tus (DNA replication terminus site-binding protein), Escherichia coli

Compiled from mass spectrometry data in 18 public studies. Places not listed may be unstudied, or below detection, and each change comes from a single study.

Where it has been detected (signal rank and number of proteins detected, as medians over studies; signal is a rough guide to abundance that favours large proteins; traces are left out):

- cultured cells — #1300 of 2200 (13 studies, middle half 1100 to 1500)
- biofilm — #1500 of 2500 (1 study)
- cultured cells (Escherichia coli with Escherichia phage hildybeyeler) — #1700 of 2400 (1 study)
- cultured cells (Escherichia coli with Escherichia virus T7) — #1800 of 2700 (1 study)

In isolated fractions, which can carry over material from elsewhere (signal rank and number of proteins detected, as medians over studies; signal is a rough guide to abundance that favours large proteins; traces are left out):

- cultured cells, soluble fraction — #490 of 2100 (1 study)

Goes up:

- lon E240K suppressor vs rnpA49 parent, both at 40 C, in Escherichia coli K-12 MG1655 cultures: 1.3-fold (n=2)
- stationary phase (22 h) vs exponential phase (3 h), in Escherichia coli BLR(DE3) cells grown in Luria Bertani broth: 5.6-fold (n=5)